APR1 – 5'-adenylylsulfate reductase 1, chloroplastic in Arabidopsis thaliana

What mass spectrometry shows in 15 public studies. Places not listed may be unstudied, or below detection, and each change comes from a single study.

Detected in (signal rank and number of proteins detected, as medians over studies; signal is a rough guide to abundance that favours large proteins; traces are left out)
* rosette [#2000 of 4600 (2 studies, 330 to 3600)]
* whole plant [#2600 of 7700 (2 studies, 2500 to 2800)]
* seedling [#2500 of 5600 (4 studies, 1900 to 3700)]
* leaf [#2200 of 3600 (2 studies, 1500 to 2900)]
* root [#4000 of 7100 (2 studies, 2900 to 5000)]

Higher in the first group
* snap33-1 mutant vs wild type, in 12-day-old Arabidopsis thaliana seedlings: 1.9× (n=3)

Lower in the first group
* pNHP1 line vs wild type, in leaves of 28-day-old Arabidopsis thaliana plants: 2× (n=3)
* pNHP2 line vs wild type, in leaves of 28-day-old Arabidopsis thaliana plants: 2.2× (n=3)
* 150 mM NaCl (24 h) vs control medium, in roots of 21-day-old Arabidopsis thaliana Col-0 seedlings: 2.7× (n=3)
* carbon starvation vs control with carbon, in Arabidopsis thaliana Col-0 plants: 20× (n=4)
* carbon starvation vs control with carbon, in atg5 knockout, in Arabidopsis thaliana plants: 14× (n=4)
* carbon starvation vs control with carbon, in atg7 knockout, in Arabidopsis thaliana plants: 77× (n=4)
* carbon starvation vs control with carbon, in atg8 nine-gene mutant, in Arabidopsis thaliana plants: 81× (n=4)